Dpp3 (Dipeptidyl peptidase 3), Mus musculus [Q99KK7] (entries 1 to 218 of 437)

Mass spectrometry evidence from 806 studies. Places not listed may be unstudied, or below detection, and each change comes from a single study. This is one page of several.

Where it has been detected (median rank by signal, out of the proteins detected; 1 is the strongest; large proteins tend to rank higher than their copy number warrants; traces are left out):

activated CD4+ T cells | no. 200 of 4600 (2 studies, 130 to 270)
naive CD4+ T cells | no. 180 of 3500 (4 studies, 140 to 490)
iKras PDAC cells | no. 250 of 5100 (1 study)
spermatocytes | no. 310 of 7000 (1 study)
blood myeloid cells | no. 350 of 6000 (1 study)
embryo head | no. 390 of 7400 (1 study)
retinal progenitor cells | no. 310 of 4700 (1 study)
granulosa cells | no. 260 of 3200 (1 study)
lung fibroblasts | no. 420 of 7100 (1 study)
spermatogonia | no. 390 of 5900 (2 studies, 250 to 520)
naive CD8+ T cells | no. 360 of 4700 (2 studies, 350 to 370)
diaphragm | no. 440 of 6100 (1 study)
MutuDC cells | no. 450 of 6400 (1 study)
blood basophils | no. 340 of 3700 (1 study)
paw skin | no. 470 of 6900 (2 studies, 400 to 540)
B16 cells | no. 430 of 5600 (1 study)
B cells | no. 460 of 6000 (3 studies, 450 to 530)
proximal colon | no. 460 of 5900 (1 study)
lung neutrophils | no. 380 of 4000 (2 studies, 350 to 400)
posterior presomitic mesoderm | no. 510 of 7400 (1 study)
AML12 cells | no. 380 of 4100 (3 studies, 200 to 550)
blood progenitor cells | no. 550 of 8300 (1 study)
saliva | no. 320 of 2700 (1 study)
anterior presomitic mesoderm | no. 540 of 7500 (1 study)
somites | no. 540 of 7500 (1 study)
LM3 cells | no. 480 of 5800 (1 study)
distal colon | no. 490 of 6000 (1 study)
B16-F10 cells | no. 550 of 7400 (1 study)
lacrimal gland | no. 250 of 1500 (1 study)
head | no. 500 of 5800 (1 study)
N9 microglia | no. 520 of 6300 (1 study)
forepaw | no. 390 of 3500 (1 study)
spleen B cells | no. 520 of 5900 (2 studies, 460 to 580)
LLC cells | no. 500 of 5500 (1 study)
nucleus pulposus | no. 450 of 4300 (1 study)
sperm | no. 450 of 4200 (3 studies, 380 to 560)
AML cells | no. 520 of 5600 (1 study)
neuroblastoma tumor | no. 640 of 8200 (2 studies, 460 to 820)
spleen T cells | no. 420 of 3300 (1 study)
CD4+ T cells | no. 570 of 6100 (9 studies, middle half 520 to 880)
activated B cells | no. 650 of 7800 (2 studies, 620 to 680)
C2C12 cells | no. 580 of 6100 (2 studies, 470 to 680)
bone marrow pro/pre-B cells | no. 480 of 4200 (1 study)
Th17 cells | no. 510 of 4600 (2 studies, 370 to 650)
small cell lung cancer cells | no. 570 of 5700 (1 study)
cytotoxic T cells | no. 620 of 6600 (5 studies, 570 to 710)
T cells | no. 550 of 5100 (4 studies, 120 to 970)
pancreatic epithelial cells | no. 560 of 5400 (1 study)
submandibular gland | no. 480 of 3900 (1 study)
back skin | no. 470 of 3600 (1 study)
Th2 cells | no. 660 of 7200 (2 studies)
preosteoclasts | no. 590 of 5600 (1 study)
induced regulatory T cells | no. 480 of 3800 (1 study)
neocortex | no. 570 of 5100 (1 study)
cortical cultures | no. 520 of 4200 (1 study)
gastruloids | no. 560 of 5000 (1 study)
BV-2 cells | no. 620 of 6000 (5 studies, 540 to 1200)
thalamus | no. 750 of 8800 (1 study)
cortical cultures (Mus musculus with Human alphaherpesvirus 1) | no. 510 of 4100 (1 study)
sublingual gland | no. 500 of 3900 (1 study)
skin fibroblasts | no. 590 of 5400 (1 study)
forebrain | no. 700 of 7600 (1 study)
fetal liver HSPCs | no. 500 of 3800 (1 study)
pericytes | no. 580 of 5000 (1 study)
KPK cells | no. 500 of 3700 (1 study)
lens fiber cells | no. 400 of 2300 (1 study)
T-cell blasts | no. 530 of 4100 (1 study)
alveolar macrophages | no. 530 of 4000 (1 study)
peripheral nerve | no. 460 of 2900 (1 study)
muscle | no. 500 of 3500 (2 studies, 500 to 510)
NCU10K cells | no. 510 of 3600 (1 study)
muscle satellite cells | no. 450 of 2700 (1 study)
spleen | no. 670 of 6100 (13 studies, middle half 470 to 770)
CLU177 cells | no. 560 of 4100 (1 study)
cortical astrocytes | no. 540 of 3900 (2 studies, 340 to 750)
visceral adipose tissue | no. 700 of 6300 (2 studies, 680 to 720)
Ba/F3 cells | no. 620 of 4900 (3 studies, 540 to 640)
forearm bone | no. 720 of 6400 (1 study)
tenocytes | no. 710 of 6200 (1 study)
cardiac outflow tract | no. 710 of 6200 (1 study)
round spermatids | no. 700 of 6100 (2 studies, 580 to 830)
hematopoietic stem cells | no. 640 of 5100 (2 studies, 270 to 1000)
testis | no. 670 of 5500 (8 studies, middle half 420 to 770)
pancreas | no. 630 of 4800 (4 studies, 260 to 740)
preMegE bone marrow progenitors | no. 590 of 4200 (1 study)
neural progenitor cells | no. 630 of 4600 (2 studies, 580 to 670)
femur | no. 730 of 6200 (1 study)
reprogrammed hepatocytes | no. 570 of 3800 (1 study)
natural killer cells | no. 630 of 4600 (2 studies, 470 to 800)
bone marrow neutrophils | no. 580 of 3700 (4 studies, 330 to 1600)
NSC-34 cells | no. 750 of 6300 (1 study)
pluripotent stem cells | no. 790 of 7000 (1 study)
dendritic cells | no. 220 of 560 (1 study)
pelvis | no. 740 of 6100 (1 study)
Hoxb8-FL cells | no. 480 of 2600 (1 study)
MEF cells | no. 680 of 5100 (1 study)
lung adenocarcinoma cells | no. 710 of 5500 (1 study)
subcutaneous adipose tissue | no. 750 of 6200 (2 studies)
calvaria | no. 650 of 4600 (1 study)
spinal cord neural stem cells | no. 700 of 5400 (1 study)
bEnd.3 cells | no. 700 of 5300 (2 studies, 650 to 760)
activated splenocytes | no. 680 of 5000 (1 study)
ileum | no. 610 of 3800 (2 studies, 470 to 750)
thymus | no. 880 of 7800 (3 studies, 400 to 1100)
spinal cord macrophages | no. 910 of 8400 (1 study)
cultured microglia | no. 840 of 7000 (1 study)
embryonic stem cells | no. 710 of 5000 (25 studies, middle half 530 to 1100)
peritoneal mast cells | no. 690 of 4700 (1 study)
rectus femoris muscle | no. 530 of 2700 (1 study)
lung tumor | no. 720 of 5000 (2 studies, 710 to 730)
preCFU-E bone marrow progenitors | no. 680 of 4400 (1 study)
intestinal organoids | no. 700 of 4600 (3 studies, 570 to 990)
reticulocytes | no. 460 of 2000 (1 study)
lens | no. 580 of 3100 (2 studies, 540 to 620)
cecum | no. 680 of 4200 (1 study)
colon epithelial cells | no. 720 of 4700 (5 studies, 300 to 1800)
CD8+ T cells | no. 850 of 6500 (14 studies, middle half 710 to 920)
pre-B cells | no. 580 of 3000 (2 studies, 510 to 640)
large intestine | no. 900 of 7300 (1 study)
liver endothelial cells | no. 680 of 4100 (1 study)
peritoneal exudate cells | no. 740 of 4700 (1 study)
MH22a cells | no. 850 of 6300 (1 study)
alveolar type 2 cells | no. 660 of 3700 (1 study)
cortical neurons (Mus musculus with West Nile virus) | no. 770 of 4800 (1 study)
Paneth cells (Mus musculus with Salmonella enterica) | no. 750 of 4600 (1 study)
tail tendon | no. 540 of 2300 (1 study)
MPC3 cells | no. 560 of 2500 (1 study)
ML-1 cells | no. 940 of 7000 (1 study)
tear fluid | no. 410 of 1300 (2 studies, 380 to 440)
lymph node T cells | no. 940 of 7000 (1 study)
mIMCD-3 cells | no. 810 of 5100 (2 studies, 640 to 980)
peritoneal macrophages | no. 950 of 6800 (1 study)
bone marrow-derived macrophages | no. 760 of 4300 (12 studies, middle half 360 to 1000)
Paneth cells | no. 790 of 4600 (1 study)
hepatoma cells | no. 1100 of 8600 (1 study)
podocytes | no. 870 of 5500 (2 studies, 410 to 1300)
splenic CD4+ T cells | no. 490 of 1700 (1 study)
kidney medullary cells | no. 780 of 4200 (1 study)
neural retina | no. 950 of 6200 (2 studies, 860 to 1100)
bone marrow monocytes | no. 770 of 4100 (1 study)
synovial fluid | no. 530 of 2000 (1 study)
intestine | no. 940 of 6000 (4 studies, 140 to 2000)
embryonic cerebral cortex | no. 950 of 6200 (2 studies, 760 to 1100)
osteoclasts | no. 720 of 3400 (1 study)
prefrontal cortex | no. 920 of 5600 (4 studies, 500 to 1700)
orthotopic ovarian tumor | no. 370 of 930 (1 study)
CT26 cells | no. 570 of 2100 (1 study)
RAW264.7 cells (Mus musculus with Streptococcus suis) | no. 660 of 2800 (1 study)
neural stem cells | no. 790 of 4000 (3 studies, 490 to 1300)
calvarial osteoblasts | no. 870 of 4800 (1 study)
bone marrow | no. 830 of 4400 (4 studies, 550 to 1000)
pancreatic islets | no. 950 of 5700 (6 studies, 450 to 1300)
colon | no. 730 of 3300 (12 studies, middle half 530 to 860)
mast cells | no. 1000 of 6600 (1 study)
liver sinusoidal endothelial cells | no. 1000 of 6500 (1 study)
macrophages | no. 950 of 5500 (2 studies, 570 to 1300)
pancreatic cancer cells | no. 1100 of 7100 (1 study)
Hoxb8-derived macrophages | no. 930 of 5100 (2 studies, 750 to 1100)
marginal zone B cells | no. 920 of 4900 (1 study)
small intestine | no. 1000 of 6000 (2 studies, 760 to 1300)
splenic marginal zone B cells | no. 920 of 4900 (1 study)
liver | no. 910 of 4800 (91 studies, middle half 670 to 1100)
fibroblasts | no. 1100 of 6400 (2 studies, 690 to 1400)
striatum | no. 980 of 5400 (8 studies, middle half 870 to 1600)
medial prefrontal cortex | no. 650 of 2400 (1 study)
kidney glomerulus | no. 1300 of 8800 (1 study)
stomach | no. 1200 of 7700 (3 studies, 1000 to 1200)
lung | no. 980 of 5400 (20 studies, middle half 680 to 1400)
hepatocytes | no. 940 of 4900 (4 studies, 780 to 4100)
midbrain | no. 960 of 5100 (1 study)
embryonic fibroblasts | no. 950 of 5000 (25 studies, middle half 650 to 1300)
Hoxb8 progenitor cells | no. 930 of 4800 (1 study)
glomeruli | no. 1300 of 9700 (1 study)
soleus muscle | no. 800 of 3500 (8 studies, middle half 580 to 1300)
lineage-negative bone marrow cells | no. 860 of 4000 (1 study)
flexor digitorum brevis muscle | no. 560 of 1700 (1 study)
mammary tumor cells | no. 720 of 2800 (2 studies, 630 to 820)
cardiac endothelial cells | no. 640 of 2100 (1 study)
pancreatic cancer organoids | no. 1000 of 5100 (1 study)
thoracic aorta | no. 1200 of 7900 (1 study)
jejunum | no. 950 of 4500 (4 studies, 310 to 2000)
colonic mucus | no. 560 of 1500 (1 study)
gonadal adipose tissue | no. 1200 of 6400 (1 study)
skin | no. 740 of 2600 (4 studies, 570 to 900)
blood plasma | no. 610 of 1700 (2 studies, 520 to 700)
cortical projection neurons | no. 550 of 1400 (1 study)
ovary | no. 1200 of 6900 (2 studies, 930 to 1500)
3T3-L1 adipocytes | no. 800 of 3000 (1 study)
sciatic nerve | no. 1100 of 5500 (6 studies, 260 to 1300)
muscle stem cells | no. 1100 of 5900 (2 studies, 700 to 1600)
hematopoietic progenitor cells | no. 1200 of 6600 (1 study)
bone marrow inflammatory monocytes | no. 1200 of 6700 (1 study)
colon crypt stem cells | no. 610 of 1600 (1 study)
colon (Mus musculus with Citrobacter rodentium) | no. 1000 of 4700 (1 study)
IMG microglial cells | no. 1300 of 7700 (2 studies, 850 to 1800)
immortalized macrophages | no. 900 of 3400 (2 studies, 820 to 980)
NIH-3T3 cells | no. 1000 of 4300 (9 studies, middle half 640 to 1400)
cultured hippocampal neurons | no. 1000 of 4400 (1 study)
colon tuft cells | no. 450 of 830 (1 study)
splenic red pulp macrophages | no. 1300 of 6400 (1 study)
brain interstitial fluid | no. 350 of 510 (1 study)
Hoxb8-derived neutrophils | no. 980 of 3900 (1 study)
microglia | no. 1200 of 5600 (10 studies, middle half 790 to 1300)
corpus callosum | no. 1100 of 5100 (2 studies, 820 to 1400)
BMA3.1A7 cells | no. 1200 of 5500 (1 study)
bone marrow-derived dendritic cells (Mus musculus with Murine coronavirus) | no. 810 of 2600 (1 study)
C2C12 myoblasts | no. 660 of 1700 (1 study)
heart left ventricle | no. 1000 of 4200 (5 studies, 830 to 1200)
quadriceps muscle | no. 900 of 3100 (3 studies, 760 to 1100)
colon secretory progenitor cells | no. 540 of 1100 (1 study)
subcutaneous white adipose tissue | no. 1300 of 6100 (3 studies, 1200 to 2100)
activated T cells | no. 780 of 2300 (1 study)
bone marrow-derived dendritic cells | no. 880 of 2900 (2 studies, 860 to 910)
γδT17 cells | no. 1300 of 6100 (1 study)
cornea | no. 560 of 1100 (1 study)
CGR8 cells | no. 1300 of 6000 (1 study)
lung tumor-derived cells | no. 710 of 1800 (1 study)
leukemia stem cells | no. 1300 of 6100 (2 studies, 950 to 1600)